Title: ARL6IP5 (PRA1 family protein 3) in Homo sapiens (entries 1 to 276 of 1105)

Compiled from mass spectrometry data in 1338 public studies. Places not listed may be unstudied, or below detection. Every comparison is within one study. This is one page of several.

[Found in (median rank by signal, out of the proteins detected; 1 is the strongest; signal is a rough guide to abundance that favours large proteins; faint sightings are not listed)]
- IMR-90 cells; rank 35 of 7500 (1 study)
- CD4+ CAR-T cells; rank 59 of 5100 (1 study)
- bile duct; rank 66 of 4600 (1 study)
- CD8+ CAR-T cells; rank 80 of 6400 (1 study)
- intermediate monocytes; rank 130 of 4100 (1 study)
- CD8+ T cell clones; rank 110 of 2800 (1 study)
- adrenal gland; rank 190 of 6300 (3 studies, 140 to 400)
- H441 cells; rank 230 of 7600 (3 studies, 140 to 290)
- monocyte-derived mature dendritic cells (Homo sapiens with Human alphaherpesvirus 2); rank 170 of 3900 (1 study)
- intestinal organoid monolayers (Homo sapiens with microbial community); rank 220 of 6300 (1 study)
- iPSC-derived astrocytes; rank 250 of 6800 (4 studies, 76 to 470)
- monocyte-derived mature dendritic cells; rank 200 of 3900 (1 study)
- mature monocyte-derived dendritic cells (Homo sapiens with human herpesvirus 2); rank 200 of 3800 (1 study)
- leukemic stem/progenitor cells; rank 290 of 7800 (1 study)
- MDA-MB-415 cells; rank 210 of 4000 (1 study)
- CD4+ T cells; rank 180 of 2700 (5 studies, 140 to 480)
- articular cartilage; rank 220 of 3800 (2 studies, 210 to 220)
- monocyte-derived mature dendritic cells (Homo sapiens with Human alphaherpesvirus 1); rank 220 of 3900 (1 study)
- mature monocyte-derived dendritic cells; rank 220 of 3800 (1 study)
- cholangiocytes; rank 320 of 7500 (1 study)
- valve interstitial cells; rank 320 of 7600 (1 study)
- cardiac microtissue; rank 220 of 3300 (1 study)
- prostate cancer organoids; rank 320 of 7100 (1 study)
- mature monocyte-derived dendritic cells (Homo sapiens with human herpesvirus 1); rank 240 of 3800 (1 study)
- microglia; rank 340 of 7200 (1 study)
- iPSC-derived midbrain dopaminergic neurons; rank 330 of 6800 (2 studies, 270 to 390)
- BE(2)-C cells; rank 360 of 7400 (1 study)
- monocyte-derived macrophages; rank 280 of 4300 (9 studies, middle half 240 to 890)
- endothelial colony forming cells; rank 400 of 8300 (1 study)
- bone marrow mesenchymal stromal cells; rank 320 of 4800 (2 studies, 96 to 530)
- iPSC-derived endothelial cells; rank 380 of 6700 (1 study)
- blood outgrowth endothelial cells; rank 420 of 8300 (1 study)
- right atrial appendage; rank 290 of 3900 (1 study)
- blood platelets; rank 210 of 1900 (3 studies, 140 to 260)
- synovial fibroblasts; rank 300 of 4100 (2 studies, 270 to 340)
- BEAS-2B cells; rank 350 of 5100 (2 studies, 340 to 360)
- amniotic fluid cells; rank 260 of 2700 (1 study)
- chronic lymphocytic leukemia cells; rank 310 of 3800 (3 studies, 300 to 940)
- gastric tumor tissue immune cells; rank 200 of 1600 (1 study)
- interventricular septum; rank 370 of 5400 (1 study)
- mobilized peripheral blood CD34+ cells; rank 460 of 8300 (1 study)
- AML cells; rank 410 of 6000 (3 studies, 350 to 1900)
- liver endothelial cells; rank 490 of 8400 (1 study)
- entorhinal cortex; rank 370 of 4800 (1 study)
- skin organoid epidermis; rank 460 of 7100 (1 study)
- thoracic aorta; rank 450 of 6800 (1 study)
- intestinal epithelial cell monolayers; rank 400 of 5500 (1 study)
- iPSC-derived cardiomyocytes; rank 420 of 6000 (7 studies, 250 to 2000)
- placenta barrier model; rank 460 of 7000 (1 study)
- platelets; rank 310 of 3100 (7 studies, 170 to 1100)
- LGG275 astrocytoma cells; rank 400 of 5300 (1 study)
- CD4+CCR6+ T cells; rank 390 of 5000 (1 study)
- left ventricle; rank 400 of 5000 (5 studies, 290 to 1100)
- macrophages; rank 340 of 3600 (2 studies, 96 to 580)
- perirhinal cortex; rank 400 of 4900 (1 study)
- AML blasts; rank 440 of 5800 (2 studies, 380 to 510)
- bone marrow; rank 360 of 3800 (2 studies, 270 to 460)
- aortic smooth muscle cells; rank 420 of 5300 (1 study)
- kidney endothelial cells; rank 550 of 8500 (1 study)
- lung endothelial cells; rank 560 of 8500 (1 study)
- metastatic pancreatic ductal adenocarcinoma tumor; rank 510 of 7000 (1 study)
- articular chondrocytes; rank 390 of 4000 (2 studies, 280 to 500)
- temporal cortex; rank 430 of 4800 (2 studies, 300 to 560)
- right ventricle myocardium; rank 320 of 2600 (1 study)
- cardiac organoids; rank 460 of 5200 (2 studies, 180 to 740)
- dermis; rank 320 of 2500 (2 studies, 190 to 440)
- liver metastasis; rank 530 of 7000 (1 study)
- peripheral blood AML blasts; rank 470 of 5500 (1 study)
- telencephalic organoids; rank 490 of 5900 (1 study)
- peripheral blood leukemia cells; rank 480 of 5600 (3 studies, 470 to 770)
- brain endothelial cells; rank 590 of 8500 (1 study)
- proximal tubular epithelial cells; rank 520 of 6400 (1 study)
- type 2 skeletal muscle fibers; rank 290 of 1900 (1 study)
- brainstem; rank 420 of 4000 (1 study)
- femoral artery; rank 400 of 3600 (1 study)
- 3D bone model; rank 390 of 3300 (1 study)
- oral squamous cell carcinoma; rank 450 of 4600 (1 study)
- blood; rank 390 of 3400 (1 study)
- cardiac endothelial cells; rank 620 of 8400 (1 study)
- LNCaP AI cells; rank 570 of 6700 (1 study)
- placental villi; rank 390 of 3200 (1 study)
- bone marrow stromal cells; rank 370 of 2800 (2 studies, 320 to 420)
- iPSC-derived microglia; rank 480 of 4800 (4 studies, 240 to 1500)
- olfactory mucosa; rank 410 of 3300 (1 study)
- substantia nigra; rank 490 of 4800 (3 studies, 430 to 850)
- peripheral blood mononuclear cells; rank 550 of 5900 (5 studies, 420 to 2100)
- placental villi (Homo sapiens with Zika virus); rank 400 of 3200 (1 study)
- tonsil; rank 430 of 3600 (2 studies, 420 to 430)
- skeletal muscle; rank 330 of 2000 (16 studies, middle half 280 to 360)
- DU145 cells; rank 580 of 6200 (2 studies, 380 to 780)
- HCC1937 cells; rank 480 of 4100 (1 study)
- lung alveoli; rank 310 of 1700 (1 study)
- left ventricle myocardium; rank 400 of 2700 (2 studies, 250 to 550)
- dermal lymphatic endothelial cells; rank 520 of 4600 (1 study)
- amnion; rank 360 of 2100 (1 study)
- SK-MEL-147 cells; rank 690 of 8000 (1 study)
- exocrine pancreas; rank 590 of 5800 (2 studies, 320 to 860)
- patient-derived tumoroids; rank 640 of 6600 (1 study)
- gastric tumor stroma; rank 310 of 1500 (1 study)
- heart left ventricle; rank 440 of 3100 (5 studies, 350 to 550)
- Calu-3 cells; rank 680 of 7400 (2 studies, 670 to 690)
- lung adenocarcinoma cells; rank 660 of 7100 (2 studies, 140 to 1200)
- skull; rank 510 of 4200 (2 studies, 500 to 520)
- skin fibroblasts; rank 530 of 4400 (7 studies, 260 to 880)
- BT-20 cells; rank 620 of 6000 (2 studies, 82 to 1200)
- aortic valve; rank 500 of 3800 (1 study)
- HSMM-C3 cells; rank 520 of 4100 (1 study)
- meningioma; rank 270 of 1100 (3 studies, 260 to 580)
- OV231 cells; rank 690 of 7200 (1 study)
- head and neck squamous cell carcinoma tumor; rank 780 of 9200 (1 study)
- heart; rank 430 of 2800 (5 studies, 210 to 480)
- HUVEC; rank 640 of 6000 (7 studies, 420 to 1300)
- myotubes; rank 420 of 2500 (3 studies, 380 to 1300)
- CD8+ T cells; rank 400 of 2400 (4 studies, 260 to 460)
- hCMEC/D3 cells; rank 610 of 5500 (2 studies, 520 to 710)
- KGN cells; rank 530 of 4100 (3 studies, 350 to 1100)
- T cells; rank 510 of 3700 (7 studies, 290 to 890)
- regulatory T cells; rank 470 of 3100 (1 study)
- astrocytes (Homo sapiens with Human immunodeficiency virus 1 with Severe acute respiratory syndrome coronavirus 2); rank 630 of 5600 (1 study)
- blood neutrophils; rank 520 of 3900 (8 studies, middle half 440 to 660)
- SeAx cells; rank 500 of 3500 (1 study)
- dentate gyrus; rank 590 of 4900 (1 study)
- CA1 region of hippocampus; rank 610 of 5300 (1 study)
- jaw bone; rank 120 of 190 (1 study)
- cytotrophoblast progenitor cells; rank 460 of 2900 (1 study)
- dermal fibroblasts; rank 640 of 5700 (8 studies, middle half 380 to 930)
- cortical plate; rank 430 of 2600 (1 study)
- hepatocyte-like cells; rank 490 of 3300 (1 study)
- brown adipocytes; rank 480 of 3100 (1 study)
- MDA-MB-435 cells; rank 390 of 2000 (1 study)
- skin tumor; rank 700 of 6500 (1 study)
- sonicate fluid; rank 450 of 2700 (1 study)
- coronary artery endothelial cells; rank 480 of 3100 (3 studies, 350 to 1500)
- iPSC-derived cortical neurons; rank 640 of 5500 (2 studies, 630 to 650)
- iPSC-derived cardioids; rank 590 of 4600 (1 study)
- type 1 skeletal muscle fibers; rank 380 of 1900 (1 study)
- urinary bladder; rank 490 of 3100 (2 studies, 360 to 620)
- astrocytes (Homo sapiens with Severe acute respiratory syndrome coronavirus 2); rank 670 of 5600 (1 study)
- temporal lobe; rank 550 of 3800 (1 study)
- iPSC-derived neurons; rank 750 of 6900 (5 studies, 280 to 1600)
- SK-MEL-28 cells; rank 760 of 7000 (2 studies, 300 to 1200)
- adipose tissue mast cells; rank 490 of 3000 (1 study)
- ABC-1 cells; rank 520 of 3300 (1 study)
- CD3+ T cells; rank 510 of 3100 (1 study)
- neutrophils; rank 520 of 3200 (3 studies, 430 to 560)
- SW1463 cells; rank 850 of 8600 (1 study)
- pericytes; rank 740 of 6500 (1 study)
- PEO1 cells; rank 740 of 6300 (1 study)
- lung; rank 530 of 3200 (10 studies, middle half 430 to 820)
- bone marrow stromal stem cells; rank 570 of 3700 (1 study)
- cardiac fibroblasts; rank 540 of 3200 (2 studies, 450 to 620)
- mammary gland; rank 290 of 950 (1 study)
- conventional CD4+ T cells; rank 520 of 3000 (1 study)
- NCI-H1975 cells; rank 710 of 5500 (2 studies, 690 to 720)
- astrocytes; rank 610 of 4000 (3 studies, 340 to 1000)
- subcutaneous adipose tissue; rank 540 of 3100 (4 studies, 290 to 890)
- neurons; rank 740 of 5800 (1 study)
- induced regulatory T cells; rank 570 of 3500 (1 study)
- SUM159PT cells; rank 710 of 5400 (4 studies, 300 to 2500)
- trigeminal ganglion; rank 460 of 2300 (1 study)
- limbal epithelial stem cells; rank 620 of 4100 (1 study)
- infrarenal aorta; rank 470 of 2300 (1 study)
- aortic endothelial cells; rank 770 of 6100 (2 studies, 540 to 990)
- KURAMOCHI cells; rank 700 of 5100 (1 study)
- skin mast cells; rank 530 of 2900 (1 study)
- duodenum; rank 380 of 1500 (1 study)
- parietal cortex; rank 600 of 3700 (1 study)
- SNU-387 cells; rank 780 of 6300 (2 studies, 380 to 1200)
- OE19 cells; rank 560 of 3200 (1 study)
- temporal artery; rank 640 of 4200 (1 study)
- mature scar; rank 370 of 1400 (1 study)
- vertebra; rank 750 of 5700 (1 study)
- skeletal muscle fibers; rank 440 of 2000 (6 studies, 280 to 1600)
- differentiated neurons; rank 560 of 3200 (1 study)
- brain organoids (Homo sapiens with Oropouche virus); rank 720 of 5200 (1 study)
- melanoma; rank 860 of 7300 (3 studies, 360 to 2500)
- HT-29 cells; rank 920 of 8300 (4 studies, 190 to 2200)
- double-positive cells; rank 770 of 5800 (1 study)
- naive T cells; rank 740 of 5400 (1 study)
- craniopharyngioma; rank 610 of 3600 (1 study)
- brain; rank 680 of 4500 (4 studies, 510 to 820)
- cultured adipocytes; rank 790 of 6000 (1 study)
- CHP-212 cells; rank 450 of 1900 (1 study)
- pheochromocytoma cells; rank 620 of 3600 (1 study)
- OSU-CLL cells; rank 300 of 840 (1 study)
- thyroid gland; rank 650 of 4000 (3 studies, 510 to 1200)
- meninges; rank 550 of 2800 (2 studies, 460 to 640)
- pancreatic cancer cells; rank 820 of 6300 (3 studies, 480 to 3900)
- LS174T cells; rank 810 of 6000 (1 study)
- KM12C cells; rank 870 of 6800 (1 study)
- MCF10A cells; rank 800 of 5600 (9 studies, middle half 520 to 1100)
- occipital artery; rank 690 of 4200 (1 study)
- memory T cells; rank 790 of 5500 (1 study)
- primary hepatocytes; rank 760 of 4900 (3 studies, 640 to 890)
- OMM2.3 cells; rank 620 of 3300 (1 study)
- CuFi-5 cells; rank 660 of 3700 (1 study)
- adipocytes; rank 660 of 3700 (2 studies, 120 to 1200)
- OMM2.5 cells; rank 630 of 3400 (1 study)
- umbilical vein endothelial cells; rank 800 of 5400 (5 studies, 440 to 1200)
- diffuse intrinsic pontine glioma cells; rank 560 of 2600 (1 study)
- breast; rank 560 of 2600 (5 studies, 290 to 1400)
- MUTZ-3 cells; rank 720 of 4200 (1 study)
- pericytes (Homo sapiens with Human immunodeficiency virus 1 with Severe acute respiratory syndrome coronavirus 2); rank 890 of 6500 (1 study)
- NUGC-4 cells; rank 540 of 2300 (1 study)
- RPMI-8226 cells; rank 870 of 6200 (2 studies, 360 to 1400)
- T-ALL cells; rank 960 of 7500 (1 study)
- hepatic stellate cells; rank 890 of 6400 (1 study)
- HFF-1 cells (Homo sapiens with Human betaherpesvirus 5); rank 800 of 5100 (1 study)
- differentiated neural progenitor cells; rank 860 of 5900 (1 study)
- HMEC-1 cells; rank 650 of 3300 (1 study)
- stem cell-derived cardiomyocyte aggregates; rank 710 of 4000 (1 study)
- H1944 cells; rank 580 of 2700 (1 study)
- colon goblet cells; rank 940 of 6800 (1 study)
- WI-38 cells; rank 570 of 2500 (1 study)
- naive B cells; rank 650 of 3300 (2 studies, 540 to 770)
- cerebellum; rank 680 of 3500 (4 studies, 380 to 1500)
- sensorimotor cortex; rank 650 of 3200 (1 study)
- induced neurons; rank 880 of 5900 (5 studies, 620 to 2600)
- LNCaP cells; rank 810 of 5000 (8 studies, middle half 620 to 1200)
- neural stem cells; rank 1100 of 8400 (2 studies, 1000 to 1100)
- DAOY cells; rank 890 of 5900 (2 studies, 830 to 940)
- ARPE-19 cells; rank 930 of 6600 (2 studies, 520 to 1400)
- endometrium; rank 730 of 4000 (1 study)
- ovary; rank 700 of 3600 (2 studies, 690 to 700)
- pericytes (Homo sapiens with Severe acute respiratory syndrome coronavirus 2); rank 940 of 6500 (1 study)
- KM12SM cells; rank 960 of 6700 (1 study)
- hepatic progenitor cells; rank 680 of 3400 (1 study)
- activated CD4+ T cells; rank 700 of 3400 (1 study)
- medulla oblongata; rank 640 of 2900 (1 study)
- monocytes (Homo sapiens with Zika virus); rank 640 of 2800 (1 study)
- bladder cancer cell lines; rank 840 of 4900 (1 study)
- brain microvascular endothelial cells; rank 850 of 4900 (5 studies, 500 to 1100)
- anterior lens capsule; rank 900 of 5500 (1 study)
- BT-549 cells; rank 1000 of 7000 (3 studies, 800 to 3800)
- MRC-5 cells; rank 720 of 3500 (3 studies, 520 to 3100)
- middle temporal gyrus; rank 700 of 3200 (1 study)
- neuroepithelial stem cells; rank 700 of 3200 (1 study)
- monocyte-derived dendritic cells; rank 560 of 2100 (1 study)
- adrenal medulla; rank 600 of 2400 (1 study)
- epidermal keratinocytes; rank 670 of 2900 (3 studies, 540 to 850)
- prostate cancer cells; rank 1100 of 8400 (2 studies, 940 to 1300)
- U-87 MG cells; rank 890 of 5200 (4 studies, 210 to 1700)
- fibroblastic foci; rank 560 of 2000 (2 studies, 440 to 670)
- bronchial epithelial cells (Homo sapiens with Severe acute respiratory syndrome coronavirus 2); rank 920 of 5400 (1 study)
- gastric tumor tissue; rank 480 of 1500 (1 study)
- myospheres; rank 620 of 2500 (1 study)
- NCI-H292 cells; rank 570 of 2000 (1 study)
- N/TERT-1 keratinocytes; rank 1000 of 6900 (1 study)
- pelvis bone marrow; rank 940 of 5500 (1 study)
- NCI-H660 cells; rank 1200 of 9500 (1 study)
- ReN-derived astrocytes; rank 610 of 2300 (1 study)
- pelvis; rank 940 of 5400 (1 study)
- epidermis; rank 580 of 2100 (2 studies, 420 to 740)
- glioma stem cells; rank 1100 of 7000 (3 studies, 320 to 2700)
- AMO-1 cells; rank 930 of 5300 (1 study)
- LP-1 cells; rank 1200 of 8100 (1 study)
- nasal epithelium ALI culture; rank 840 of 4300 (1 study)
- nasal epithelium ALI culture (Homo sapiens with Severe acute respiratory syndrome coronavirus 2); rank 840 of 4300 (1 study)
- CD34+ bone marrow cells; rank 820 of 4100 (1 study)
- HMy2.C1R cells; rank 1100 of 7700 (1 study)
- breast tumor; rank 740 of 3200 (9 studies, middle half 690 to 1000)
- granulosa cells; rank 820 of 4000 (4 studies, 480 to 1400)
- thrombus; rank 550 of 1800 (2 studies, 520 to 580)
- DLD-1 cells; rank 980 of 5600 (6 studies, 720 to 1900)
- iPSC-derived macrophages; rank 880 of 4500 (4 studies, 240 to 1300)
- medulloblastoma tumor; rank 1200 of 8300 (1 study)
- skin; rank 700 of 2900 (9 studies, middle half 600 to 870)
- glomeruli; rank 810 of 3800 (2 studies, 710 to 920)
- placenta; rank 590 of 2000 (2 studies, 570 to 600)
- MM.1S cells; rank 990 of 5600 (8 studies, middle half 550 to 1600)
- WM239A cells; rank 1100 of 7200 (1 study)
- retina; rank 850 of 4100 (2 studies, 740 to 960)
- osteoblasts; rank 1100 of 7100 (1 study)
- 451Lu cells; rank 840 of 4000 (1 study)
- glioblastoma; rank 780 of 3400 (8 studies, middle half 450 to 1100)
- OVCAR-3 cells; rank 1200 of 8700 (2 studies, 610 to 1900)